# AGD2, Probable LL-diaminopimelate aminotransferase, chloroplastic in Oryza sativa

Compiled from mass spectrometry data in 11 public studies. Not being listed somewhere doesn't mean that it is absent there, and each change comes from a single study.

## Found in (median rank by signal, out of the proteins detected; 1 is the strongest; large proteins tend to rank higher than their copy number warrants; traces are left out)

seed | #340 of 6000 (1 study)
leaf | #310 of 4500 (6 studies, 200 to 480)
shoot (Oryza sativa with Rhizoctonia solani) | #340 of 4300 (1 study)
seedling | #370 of 4200 (1 study)
leaf (Oryza sativa with Magnaporthe oryzae) | #280 of 2300 (1 study)
shoot | #460 of 4300 (1 study)
anther | #370 of 1700 (1 study)
cultured cells | #570 of 1900 (1 study)

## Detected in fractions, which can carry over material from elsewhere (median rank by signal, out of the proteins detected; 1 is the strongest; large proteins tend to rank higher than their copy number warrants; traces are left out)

mature grain, starch granules | #240 of 1200 (1 study)